# Mus musculus Ireb2 (Iron-responsive element-binding protein 2) [Q811J3]

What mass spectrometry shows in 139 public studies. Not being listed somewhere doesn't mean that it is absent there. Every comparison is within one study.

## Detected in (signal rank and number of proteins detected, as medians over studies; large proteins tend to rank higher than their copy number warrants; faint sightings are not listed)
- MH22a cells; #1200 of 6300 (1 study)
- late 2-cell embryo; #1100 of 5200 (2 studies)
- N9 microglia; #1300 of 6300 (1 study)
- late 1-cell embryo; #1200 of 5200 (2 studies)
- MII oocytes; #1200 of 5200 (2 studies, 1100 to 1300)
- ML-1 cells; #1800 of 7000 (1 study)
- NSC-34 cells; #1800 of 6300 (1 study)
- bone marrow-derived macrophages; #2200 of 7800 (3 studies, 940 to 2700)
- reticulocytes; #1100 of 2000 (1 study)
- morula; #1700 of 4300 (2 studies, 1200 to 2200)
- lung fibroblasts; #2400 of 7100 (1 study)
- cancer-associated fibroblasts; #2200 of 5500 (1 study)
- Th17 cells; #2300 of 6000 (1 study)
- B16-F10 cells; #2700 of 7400 (1 study)
- neuroblastoma tumor; #2900 of 8200 (2 studies, 2000 to 3800)
- thoracic aorta; #2900 of 7900 (1 study)
- Th2 cells; #2800 of 7200 (1 study)
- gastruloids; #2500 of 5500 (1 study)
- Hepa 1-6 cells; #3100 of 7800 (1 study)
- glomerulus; #2500 of 5000 (2 studies, 2200 to 2800)
- astrocytes; #2800 of 6200 (1 study)
- cortical astrocytes; #3000 of 6500 (1 study)
- skeletal muscle; #2900 of 5900 (2 studies, 600 to 5200)
- brown adipose tissue; #3200 of 6600 (2 studies, 3000 to 3300)
- E0771 cells; #3000 of 6000 (1 study)
- subcutaneous adipose tissue; #3700 of 8700 (1 study)
- small intestine; #3300 of 6900 (1 study)
- IMG microglial cells; #3500 of 7700 (2 studies, 3300 to 3700)
- colon epithelial cells; #3500 of 7700 (1 study)
- B16 cells; #3000 of 5600 (1 study)
- striatum; #3600 of 7800 (3 studies, 1500 to 4400)
- pancreatic islets; #3800 of 8500 (2 studies, 3500 to 4100)
- embryonic stem cells; #2900 of 5000 (13 studies, middle half 2200 to 3300)
- BV-2 cells; #3300 of 6200 (3 studies, 3100 to 5400)
- immortalized bone marrow-derived macrophages; #3200 of 5400 (2 studies, 2500 to 3900)
- stomach; #3800 of 7700 (1 study)
- visceral adipose tissue; #4100 of 8700 (1 study)
- embryo head; #3800 of 7400 (1 study)
- RAW264.7 cells; #3400 of 5700 (2 studies, 2800 to 3900)
- microglia; #3700 of 6700 (4 studies, 1300 to 6500)
- CD8+ T cells; #3800 of 6800 (3 studies, 3700 to 4700)
- liver; #3700 of 6500 (16 studies, middle half 2600 to 4100)
- muscle stem cells; #3800 of 6900 (1 study)
- B cells; #4000 of 7200 (2 studies, 3300 to 4600)
- testis; #4100 of 7800 (4 studies, 3600 to 4600)
- brain; #4500 of 9400 (3 studies, 3700 to 4700)
- cortex; #3800 of 6700 (1 study)
- kidney; #3400 of 5100 (7 studies, 810 to 3800)
- Ba/F3 cells; #3600 of 5700 (1 study)
- hippocampus; #4000 of 6800 (6 studies, 1100 to 5000)
- spinal cord macrophages; #4500 of 8400 (1 study)
- C2C12 cells; #4300 of 7200 (1 study)
- cerebral cortex; #4500 of 7700 (2 studies, 4200 to 4800)
- cytotoxic T cells; #4200 of 6600 (1 study)
- J774A.1 cells; #4100 of 5900 (1 study)
- CGR8 cells; #4200 of 6000 (1 study)
- hematopoietic progenitor cells; #4400 of 6600 (1 study)
- T cells; #4700 of 7400 (1 study)
- activated B cells; #4900 of 7800 (2 studies, 4700 to 5100)
- blood progenitor cells; #5100 of 8300 (1 study)
- retina; #4900 of 7300 (1 study)
- primary neurons; #5500 of 9200 (1 study)
- hippocampal neurons; #5500 of 8000 (1 study)
- thalamus; #6000 of 8800 (1 study)
- glomeruli; #6300 of 9700 (1 study)

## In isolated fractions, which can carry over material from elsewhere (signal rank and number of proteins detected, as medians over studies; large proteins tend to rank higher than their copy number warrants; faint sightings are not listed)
- striatum, synaptosomes; #1900 of 7800 (1 study)

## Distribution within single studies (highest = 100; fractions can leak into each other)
- fractions of neural stem cells: cytosol 100, whole 69, nucleus 35

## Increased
- LPS and IL-4 (24 h) vs naive, in CD19+ B cells sorted from lymph nodes of adult C57BL/6 mice: 2x (n=3)
- anti-CD40 + IL-4 (40 h) vs naive, in B cells purified from lymph nodes of adult C57BL/6 mice: 2.5x (n=3)
- anti-IgM + anti-CD40 (40 h) vs naive, in B cells purified from lymph nodes of adult C57BL/6 mice: 2.3x (n=3)
- anti-IgM + anti-CD40 + IL-4 (40 h) vs naive, in B cells purified from lymph nodes of adult C57BL/6 mice: 2.4x (n=3)
- anti-IgM + IL-4 (40 h) vs naive, in B cells purified from lymph nodes of adult C57BL/6 mice: 2.3x (n=3)
- LPS (48 h) vs untreated, wild type, in bone marrow-derived macrophages from mice: 9.5x (n=3)
- 24 h starvation vs untreated, in cultured Kras-driven mouse cancer cells (PMXS vector control line): 2x (n=3)
- CD3/CD28 activation for 24 h vs non-stimulated, empty vector, in primary CD4+ T cells from mice transduced with an empty vector: 1.6x (n=4)
- CD3/CD28 activation for 48 h vs non-stimulated, empty vector, in primary CD4+ T cells from mice transduced with an empty vector: 1.7x (n=4)
- CD3/CD28 stimulation for 48 h vs not stimulated, Foxk1 knockout, in CD8+ T cells from wild-type mice: 6.9x (n=4)
- Wdr7 knockout vs control sgRNA, in post-nuclear supernatant of doxycycline-induced Cas9 mouse embryonic fibroblasts: 3.8x (n=4)
- serum/LIF steady state vs 2iL ground state, in mouse E14Tg2a embryonic stem cells: 1.6x (n=3)
- epiblast-like stem cells (72 h) vs 2iL ground state, in mouse E14Tg2a embryonic stem cells: 1.8x (n=3)
- 2iL to serum/LIF for 1 day vs 2iL, in mouse E14Tg2a embryonic stem cells: 1.7x (n=3)
- 2iL to serum/LIF for 3 days vs 2iL, in mouse E14Tg2a embryonic stem cells: 3.5x (n=3); this study has 3 more such comparisons
- medium from Atg7 knockout adipocytes vs medium from wild type adipocytes, both on high-fat diet, in medium conditioned for 24 h by gonadal white adipose tissue adipocytes from high-fat-diet-fed mice: 2.4x (n=4)
- wild-type Citrobacter rodentium infection vs uninfected, in intestinal epithelial cells isolated from the colon of mice: 1.9x (n=2)
- hepatocyte-specific HyD-LIR-Venus expression (Alb-Cre) vs HyD-LIR flox/flox control without Cre, in livers of 5-week-old HyD-LIR flox/flox mice: 2.5x
- high-fat diet with ethanol in drinking water vs untreated, in peptidisc membrane protein library from liver of mice: quantified only in Liver HFD+ethanol (n=3)
- hepatocyte-specific Atg7 knockout vs control, in cytoplasmic fraction of livers from 3-month-old C57BL/6 mice: 6.5x
- hepatocyte Atg7 knockout with p62 S351A vs control, in cytoplasmic fraction of livers from 3-month-old C57BL/6 mice: 5.1x
- HCC recurrence vs no recurrence, in distant normal liver tissue of mice with hepatocellular carcinoma: 1.9x (n=7)
- IL-4 vs untreated, in cultured primary mouse mast cells: 1.7x (n=4)
- IgE and IL-4 vs untreated, in cultured primary mouse mast cells: 2x (n=4)
- IL-4 and IL-33 vs untreated, in cultured primary mouse mast cells: 1.6x (n=4)
- IgE, IL-4 and IL-33 vs untreated, in cultured primary mouse mast cells: 1.5x (n=4)
- GCN2iB vs DMSO, in normal arginine medium, in mouse MBEC4 brain microvascular endothelial cells: 1.6x (n=3)
- Ndufs4 knockout vs non-targeting control, in allograft tumors of mouse melanoma cells grown in C57BL/6 mice: 1.4x (n=4)
- CpG vs mock, in MutuDC dendritic cell line from mouse: 4.7x (n=3)
- bafilomycin A1 vs mock, in MutuDC dendritic cell line from mouse: 4.3x (n=3)
- early pachytene vs zygotene spermatocytes, in sorted male germ cells from mouse testis: 1.8x (n=3)

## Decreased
- Eif4a1 knockout vs wild type, in splenic B cells from Cd23-cre mice activated for 24 h on CD40L-expressing feeder cells with IL-4: 4.2x (n=3)
- rapamycin vs no rapamycin, both with anti-IgM + anti-CD40 + IL-4, in primary B cells from mouse lymph nodes, activated in culture: 4.8x (n=3)
- TLR9 ligand added vs none, in wild-type B cells stimulated with anti-IgM and anti-CD40, in splenic CD23+ B cells from mice, purified and stimulated in vitro: 1.4x (n=4)
- Usp30 knockout vs wild type, IL-2 maintained, in in vitro activated cytotoxic T lymphocytes from mouse, maintained in IL-2: 2.1x (n=4)
- Usp30 knockout vs wild type, both restimulated with anti-CD3 for 4.5 h, in in vitro activated cytotoxic T lymphocytes from mouse, maintained in IL-2: 2.1x (n=4)
- Usp30 knockout vs wild type, both restimulated with anti-CD3 for 4.5 h plus cycloheximide, in in vitro activated cytotoxic T lymphocytes from mouse, maintained in IL-2: 2.6x (n=4)
- oxaliplatin (50 uM, 48 h) vs vehicle, in cultured dorsal root ganglion explants of adult wild-type mice: 2.3x (n=4)
- CYLD-deficient vs wild-type, day 3 of reprogramming, in mouse embryonic fibroblasts and early iPSC colonies during reprogramming with Yamanaka factors: 3x (n=3)
- CYLD-deficient vs wild-type, day 4 of reprogramming, in mouse embryonic fibroblasts and early iPSC colonies during reprogramming with Yamanaka factors: quantified only in WT day 4 (n=3)
- cycloheximide (12 h) vs untreated (12 h), in cultured early preimplantation embryos of mice: 1.8x (n=2)
- 200 nM halofuginone (5 h) vs untreated, in eIF2α S/S cells, in mouse embryonic fibroblasts with wild-type eIF2α (S/S): 1.4x (n=2)
- 200 nM halofuginone (5 h) vs untreated, in eIF2α A/A cells, in mouse embryonic fibroblasts with non-phosphorylatable eIF2α (S51A, A/A): 1.4x (n=2)
- 1.5 mM IMT (48 h) vs untreated control, in mouse embryonic fibroblasts: 1.8x (n=4)
- XO vs XX wild type, in female 1.8 XX mouse embryonic stem cells: 1.8x (n=6)
- Klhl13 and Dusp9 heterozygous deletion vs XX wild type, in female 1.8 XX mouse embryonic stem cells: 1.8x (n=6)
- 2i + LIF medium vs serum + LIF medium, in 46C mouse embryonic stem cells: 2.1x (n=2)
- mTOR inhibitor (12 h) vs untreated, in mouse E14 embryonic stem cells: 27x (n=3)
- mTOR inhibitor (24 h) vs untreated, in mouse E14 embryonic stem cells: 7x (n=3)
- mTOR inhibitor (48 h) vs untreated, in mouse E14 embryonic stem cells: 4.4x (n=3)
- 48 h vs 0 h, in mouse embryonic stem cell-derived gastruloids: 2.5x (n=3)
- 96 h vs 0 h, in mouse embryonic stem cell-derived gastruloids: 1.8x (n=3)
- 120 h vs 0 h, in mouse embryonic stem cell-derived gastruloids: 3x (n=3)
- p62 T352A knock-in vs p62 wild type, both with hepatocyte Atg7 knockout, in cytoplasmic fraction of livers from 3-month-old C57BL/6 mice: 4.9x
- IgE and IL-33 vs untreated, in cultured primary mouse mast cells: 1.7x (n=4)
- tirapazamine-resistant subline (kept in 5 µM tirapazamine) vs parental line, in mouse MH22a hepatoma cells: 1.8x (n=3)
- cligosiban vs vehicle gel, both with imiquimod, in back skin of adult mice: 2.2x (n=6)

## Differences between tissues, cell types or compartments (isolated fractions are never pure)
- kidney vs brain, in Mus musculus: 1.4x higher (n=2)
- liver vs brain, in Mus musculus: 1.5x higher (n=2)
- lung vs liver, in Mus musculus membranes: quantified only in Liver untreated (n=3)
- nucleus vs cytosol, in mouse neural stem cells: 2.6x lower (n=4)